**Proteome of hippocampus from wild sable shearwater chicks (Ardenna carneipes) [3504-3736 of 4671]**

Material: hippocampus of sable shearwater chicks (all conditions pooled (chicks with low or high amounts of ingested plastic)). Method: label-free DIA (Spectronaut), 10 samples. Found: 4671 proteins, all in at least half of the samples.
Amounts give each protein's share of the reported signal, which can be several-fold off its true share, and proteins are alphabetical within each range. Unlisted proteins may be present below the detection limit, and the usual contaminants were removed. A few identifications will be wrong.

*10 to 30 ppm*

| id | protein name |
| --- | --- |
| KFV88915.1 | Dual specificity protein phosphatase 3, partial |
| KFV89047.1 | RNA polymerase-associated protein RTF1, partial |
| KFV89138.1 | E3 ubiquitin-protein ligase HERC2, partial |
| KFV89152.1 | tRNA (cytosine(34)-C(5))-methyltransferase, partial |
| KFV89185.1 | Wiskott-Aldrich syndrome protein family member 2, partial |
| KFV89197.1 | Beta-chimaerin, partial |
| KFV89345.1 | Rho GTPase-activating protein 17, partial |
| KFV89348.1 | Sodium/potassium-transporting ATPase subunit beta-1-interacting protein 4, partial |
| KFV89444.1 | SLIT and NTRK-like 1, partial |
| KFV89602.1 | Serine palmitoyltransferase 1, partial |
| KFV89646.1 | DDRGK domain-containing protein 1, partial |
| KFV89741.1 | Rabenosyn-5, partial |
| KFV90081.1 | Mitochondrial folate transporter/carrier, partial |
| KFV90096.1 | Geranylgeranyl transferase type-2 subunit beta, partial |
| KFV90222.1 | A-kinase anchor protein 7 isoform gamma, partial |
| KFV90295.1 | Gamma-tubulin complex component 2, partial |
| KFV90442.1 | GTPase-activating Rap/Ran-GAP domain-like 3, partial |
| KFV90855.1 | Translocon-associated protein subunit alpha, partial |
| KFV90907.1 | Solute carrier family 23 member 2, partial |
| KFV91075.1 | Cytosolic Fe-S cluster assembly factor NUBP1, partial |
| KFV91138.1 | Structural maintenance of chromosomes protein 3, partial |
| KFV91479.1 | Sorting nexin-9, partial |
| KFV92176.1 | F-box/LRR-repeat protein 20 |
| KFV92179.1 | U1 small nuclear ribonucleoprotein C, partial |
| KFV92256.1 | Myotubularin-related protein 6, partial |
| KFV92358.1 | NMDA receptor synaptonuclear signaling and neuronal migration factor, partial |
| KFV93038.1 | Cytochrome P450 20A1, partial |
| KFV93107.1 | Peptidylprolyl isomerase domain and WD repeat-containing protein 1, partial |
| KFV93117.1 | Lon protease 2, peroxisomal, partial |
| KFV93221.1 | Actin-like 6A, partial |
| KFV93780.1 | DnaJ subfamily C member 2, partial |
| KFV93816.1 | hypothetical protein N327_00469, partial |
| KFV93846.1 | Cadherin-7, partial |
| KFV93909.1 | Lactation elevated protein 1, partial |
| KFV93925.1 | Glycerophosphodiester phosphodiesterase 1, partial |
| KFV94359.1 | Putative RNA-binding protein Luc7-like 2, partial |
| KFV94434.1 | Pyridoxal-dependent decarboxylase domain-containing protein 1, partial |
| KFV94646.1 | COMM domain-containing protein 7, partial |
| KFV94745.1 | Receptor expression-enhancing protein 1, partial |
| KFV94824.1 | Required for meiotic nuclear division protein 1, partial |
| KFV95480.1 | Collagen alpha-1(II) chain, partial |
| KFV95890.1 | hypothetical protein N327_09123, partial |
| KFV95946.1 | Biogenesis of lysosome-related organelles complex 1 subunit 6, partial |
| KFV96250.1 | Coiled-coil domain-containing protein 181, partial |
| KFV96367.1 | Sister chromatid cohesion protein PDS5 A, partial |
| KFV96627.1 | Inositol-tetrakisphosphate 1-kinase, partial |
| KFV96695.1 | Testican-1, partial |
| KFV96718.1 | 2-oxoglutarate and iron-dependent oxygenase domain-containing protein 3, partial |
| KFV96736.1 | Attractin, partial |
| KFV96908.1 | 5'-AMP-activated protein kinase subunit beta-2 |
| KFV96935.1 | Neuronal pentraxin-2, partial |
| KFV97125.1 | Protein FAM171B, partial |
| KFV97469.1 | Zinc finger CCCH domain-containing protein 6, partial |
| KFV97732.1 | EF-hand domain-containing protein D1, partial |
| KFV98113.1 | Uroporphyrinogen decarboxylase, partial |
| KFV98679.1 | Transcription factor HIVEP2 |
| KFV99226.1 | DNA mismatch repair protein Msh2, partial |
| KFV99398.1 | Protein argonaute-4, partial |
| KFV99435.1 | hypothetical protein N327_09432, partial |
| KFV99510.1 | Receptor-type tyrosine-protein phosphatase O, partial |
| KFV99530.1 | Actin filament-associated protein 1-like 2, partial |
| KFV99593.1 | Pre-mRNA-processing factor 40 A, partial |
| KFV99878.1 | B-cell receptor-associated protein 29, partial |
| KFV99924.1 | Nuclear pore complex protein Nup98-Nup96 |
| KFW01129.1 | Anamorsin |
| KFW01336.1 | Phospholipase DDHD1, partial |
| KFW01429.1 | PH and SEC7 domain-containing protein 1, partial |
| KFW01459.1 | DnaJ subfamily B member 2, partial |
| KFW01461.1 | hypothetical protein N327_05909, partial |
| KFW01598.1 | Folliculin |
| KFW01669.1 | Myotubularin-related protein 7, partial |
| KFW01847.1 | Platelet-derived growth factor receptor beta, partial |
| KFW02438.1 | Protein MON2, partial |
| KFW02631.1 | Importin-8, partial |
| KFW02790.1 | Cytochrome b5 type B, partial |
| KFW02944.1 | Armadillo repeat-containing protein 8, partial |
| KFW03079.1 | Kazrin, partial |
| KFW03425.1 | ORM1-like 3 |
| KFW03427.1 | hypothetical protein N327_13738, partial |
| KFW03431.1 | E3 ubiquitin-protein ligase HECW2, partial |
| KFW03511.1 | High mobility group nucleosome-binding domain-containing protein 3, partial |
| KFW03745.1 | Stromal interaction molecule 2, partial |
| KFW03795.1 | Protein FAM3C, partial |
| KFW03950.1 | GDP-Man:Man(3)GlcNAc(2)-PP-Dol alpha-1,2-mannosyltransferase, partial |
| KFW04078.1 | Ankyrin repeat and LEM domain-containing protein 2, partial |
| KFW04152.1 | Alpha/beta hydrolase domain-containing protein 17B |
| KFW04284.1 | hypothetical protein N327_03691, partial |
| KFW04567.1 | Ovoinhibitor, partial |
| KFW04976.1 | NUAK family SNF1-like kinase 1, partial |
| KFW05268.1 | Protein MCM10, partial |
| KFW05315.1 | Palmitoyltransferase ZDHHC17, partial |
| KFW05395.1 | Aquaporin-3 |
| KFW05510.1 | Autophagy-related protein 16-1, partial |
| KFW05862.1 | SWI/SNF complex subunit SMARCC1, partial |
| KFW06068.1 | Mimecan |
| KFW06489.1 | Decorin, partial |
| KFW06599.1 | Renin receptor, partial |
| KFW06625.1 | Uncharacterized protein KIAA1467, partial |
| KFW06627.1 | Soluble lamin-associated protein of 75 kDa |
| KFW06659.1 | Chloride transport protein 6, partial |
| KFW07134.1 | LEM domain-containing protein 2, partial |
| KFW07428.1 | Torsin-1A, partial |
| KFW07429.1 | Torsin-1B, partial |
| KFW07471.1 | Glypican-4, partial |
| KFW07573.1 | Acyl-coenzyme A thioesterase 11, partial |
| KFW07612.1 | WD repeat-containing protein 20, partial |
| KFW07689.1 | GDP-mannose 4,6 dehydratase, partial |
| KFW07763.1 | Multiple PDZ domain protein, partial |
| KFW08163.1 | Selenocysteine-specific elongation factor, partial |
| KFW08393.1 | DnaJ subfamily C member 16, partial |
| KFW08426.1 | E3 ubiquitin-protein ligase UBR5, partial |
| KFW08460.1 | ERO1-like alpha, partial |
| KFW08495.1 | Phosphotriesterase-related protein |
| KFW08667.1 | Regulation of nuclear pre-mRNA domain-containing protein 1B, partial |
| KFW08686.1 | SH3 domain-containing kinase-binding protein 1, partial |
| KFW08866.1 | Protein SERAC1, partial |
| KFW08870.1 | Serine/threonine-protein phosphatase 2A 56 kDa regulatory subunit alpha isoform, partial |
| KFW08907.1 | Disabled 1, partial |
| KFW08983.1 | SWI/SNF-related matrix-associated actin-dependent regulator of chromatin subfamily D member 3, partial |
| KFW09016.1 | Protein bicaudal D 1, partial |
| KFW09349.1 | Chromobox protein 3, partial |
| KFW09450.1 | CLIP-associating protein 2, partial |
| KFW09631.1 | Inactive tyrosine-protein kinase 7, partial |
| KFW09639.1 | hypothetical protein N327_10154, partial |
| KFW09765.1 | Fatty acyl-CoA reductase 1 |
| KFW09805.1 | putative global transcription activator SNF2L1, partial |
| KFW09847.1 | Histone-binding protein RBBP4, partial |
| KFW09885.1 | Astrotactin-1, partial |
| KFW09925.1 | DNA topoisomerase 3-beta-1, partial |
| KFW10023.1 | hypothetical protein N327_09499, partial |
| KFW10066.1 | Protein shisa-6, partial |
| KFW10212.1 | Ubiquitin carboxyl-terminal hydrolase 15, partial |
| KFW10254.1 | Centromere/kinetochore protein zw10, partial |
| KFW10279.1 | Protein kinase C epsilon type, partial |
| KFW10345.1 | Anion exchange protein 3 |
| KFW10935.1 | Transmembrane protein 245, partial |
| KFW11426.1 | Heparan sulfate 2-O-sulfotransferase 1, partial |
| KFW11503.1 | G protein-activated inward rectifier potassium channel 2, partial |
| KFW11825.1 | hypothetical protein N327_00794, partial |
| KFW12043.1 | putative aarF domain-containing protein kinase 1, partial |
| KFW12168.1 | Thioredoxin domain-containing protein 9, partial |
| KFW12213.1 | Junctophilin-3, partial |
| KFW12335.1 | Cell differentiation protein RCD1, partial |
| KFW12545.1 | Carbonic anhydrase 4, partial |
| XP_009570542.1 | ribosomal protein S6 kinase alpha-3 |
| XP_009570543.1 | neuroblastoma-amplified sequence-like, partial |
| XP_009570666.1 | voltage-dependent L-type calcium channel subunit alpha-1C, partial |
| XP_009570929.1 | LOW QUALITY PROTEIN: netrin-G2, partial |
| XP_009571015.1 | LOW QUALITY PROTEIN: adseverin-like, partial |
| XP_009571045.1 | serine/arginine repetitive matrix protein 2-like, partial |
| XP_009571335.1 | actin filament-associated protein 1, partial |
| XP_009571480.1 | protein DEK-like, partial |
| XP_009571619.1 | LOW QUALITY PROTEIN: leucine-rich repeat and WD repeat-containing protein 1 |
| XP_009571622.1 | collagen alpha-1(XV) chain |
| XP_009571916.1 | liprin-alpha-1-like, partial |
| XP_009571964.1 | LOW QUALITY PROTEIN: nuclear inhibitor of protein phosphatase 1, partial |
| XP_009572069.1 | oxysterol-binding protein-related protein 1-like, partial |
| XP_009572171.1 | E3 ubiquitin-protein ligase TRIP12-like, partial |
| XP_009572293.1 | zinc finger CCCH domain-containing protein 7B-like, partial |
| XP_009572325.1 | dedicator of cytokinesis protein 3-like, partial |
| XP_009572349.1 | 28S ribosomal protein S27, mitochondrial, partial |
| XP_009572390.1 | ectonucleotide pyrophosphatase/phosphodiesterase family member 2-like, partial |
| XP_009572466.1 | TLD domain-containing protein 1 |
| XP_009572688.1 | 60 kDa SS-A/Ro ribonucleoprotein |
| XP_009572759.1 | NEDD8-conjugating enzyme Ubc12, partial |
| XP_009573205.1 | unconventional myosin-X-like, partial |
| XP_009573361.1 | alpha-actinin-1 isoform X2 |
| XP_009573668.1 | transcription elongation factor A protein 1, partial |
| XP_009573734.1 | coiled-coil domain-containing protein 177, partial |
| XP_009573757.1 | LOW QUALITY PROTEIN: cat eye syndrome critical region protein 5-like |
| XP_009573978.1 | nesprin-1-like, partial |
| XP_009574020.1 | polynucleotide 5'-hydroxyl-kinase NOL9, partial |
| XP_009574707.1 | melanoma inhibitory activity protein 3 |
| XP_009574750.1 | small G protein signaling modulator 2, partial |
| XP_009574799.1 | erythrocyte membrane protein band 4.2-like |
| XP_009575228.1 | transmembrane protein 132B, partial |
| XP_009575242.1 | brain-specific angiogenesis inhibitor 3-like |
| XP_009575358.1 | phosphoribosyltransferase domain-containing protein 1, partial |
| XP_009575529.1 | TBC1 domain family member 23 |
| XP_009575841.1 | membrane-associated guanylate kinase, WW and PDZ domain-containing protein 2-like |
| XP_009575882.1 | LOW QUALITY PROTEIN: 5-methylcytosine rRNA methyltransferase NSUN4, partial |
| XP_009575918.1 | trifunctional purine biosynthetic protein adenosine-3, partial |
| XP_009576155.1 | LOW QUALITY PROTEIN: myosin-11-like, partial |
| XP_009576444.1 | tau-tubulin kinase 1-like, partial |
| XP_009577008.1 | 39S ribosomal protein L3, mitochondrial, partial |
| XP_009577104.1 | peroxisomal acyl-coenzyme A oxidase 3-like, partial |
| XP_009577197.1 | ephrin type-A receptor 5-like |
| XP_009577294.1 | iron-responsive element-binding protein 2, partial |
| XP_009577318.1 | arf-GAP with GTPase, ANK repeat and PH domain-containing protein 3-like, partial |
| XP_009577371.1 | lysosome-associated membrane glycoprotein 2 |
| XP_009577675.1 | phosphatidylinositol 3-kinase regulatory subunit alpha-like, partial |
| XP_009578280.1 | LOW QUALITY PROTEIN: SLIT and NTRK-like protein 5, partial |
| XP_009578392.1 | ral GTPase-activating protein subunit beta-like |
| XP_009578536.1 | rab11 family-interacting protein 5, partial |
| XP_009578619.1 | selenoprotein S, partial |
| XP_009578842.1 | fatty acid desaturase 2-like |
| XP_009578918.1 | oxysterol-binding protein-related protein 10-like |
| XP_009579062.1 | N-chimaerin-like, partial |
| XP_009579104.1 | calmegin-like, partial |
| XP_009579106.1 | calcium-independent phospholipase A2-gamma-like |
| XP_009579214.1 | histone deacetylase 4-like, partial |
| XP_009579287.1 | DNA ligase 3 isoform X1 |
| XP_009579609.1 | E3 SUMO-protein ligase RanBP2, partial |
| XP_009579750.1 | brefeldin A-inhibited guanine nucleotide-exchange protein 1-like, partial |
| XP_009579786.1 | band 4.1-like protein 5 |
| XP_009580070.1 | cyclin-dependent kinase 1 isoform X4 |
| XP_009580126.1 | regulator of G-protein signaling 8 |
| XP_009580175.1 | LOW QUALITY PROTEIN: eukaryotic translation initiation factor 6, partial |
| XP_009580257.1 | LOW QUALITY PROTEIN: serine palmitoyltransferase 2-like |
| XP_009580446.1 | coatomer subunit gamma-1-like, partial |
| XP_009581009.1 | proto-oncogene DBL, partial |
| XP_009581165.1 | contactin-associated protein-like 3B, partial |
| XP_009581241.1 | LOW QUALITY PROTEIN: glutathione reductase, mitochondrial-like, partial |
| XP_009581449.1 | potassium voltage-gated channel subfamily D member 3-like |
| XP_009581497.1 | U2 snRNP-associated SURP motif-containing protein, partial |
| XP_009581942.1 | pre-mRNA 3'-end-processing factor FIP1-like, partial |
| XP_009582938.1 | probable guanine nucleotide exchange factor MCF2L2 |
| XP_009583099.1 | transmembrane protein 169 |
| XP_009583426.1 | LOW QUALITY PROTEIN: bridging integrator 3, partial |
| XP_009583526.1 | cullin-9-like, partial |
| XP_009583585.1 | BRCA1-A complex subunit BRE, partial |
| XP_009583749.1 | solute carrier family 25 member 36 |
| XP_009583994.1 | focadhesin-like, partial |
| XP_009584205.1 | coiled-coil domain-containing protein 104, partial |
| XP_009584214.1 | breast carcinoma-amplified sequence 1 |
| XP_009584347.1 | cystathionine gamma-lyase, partial |
| XP_009584846.1 | dystroglycan, partial |
| XP_009585281.1 | protein ERGIC-53, partial |
| XP_009585311.1 | maestro heat-like repeat-containing protein family member 1, partial |
| XP_009585783.1 | metastasis suppressor protein 1 |
| XP_009585970.1 | low-density lipoprotein receptor-related protein 1-like, partial |
| XP_009586164.1 | kininogen-1 |
| XP_009586513.1 | THO complex subunit 5 homolog, partial |